Thioredoxin domain-containing protein (XELAEV_18034304mg), Xenopus laevis

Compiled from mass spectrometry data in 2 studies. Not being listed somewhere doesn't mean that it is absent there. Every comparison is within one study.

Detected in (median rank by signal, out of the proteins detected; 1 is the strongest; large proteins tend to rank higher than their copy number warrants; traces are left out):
oocytes | no. 280 of 5100 (1 study)
D11 blastomere | no. 180 of 430 (1 study)

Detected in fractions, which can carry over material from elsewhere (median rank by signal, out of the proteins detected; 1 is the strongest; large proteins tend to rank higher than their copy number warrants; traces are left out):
D11 blastomere, aspirated subcellular portion | no. 310 of 1200 (1 study)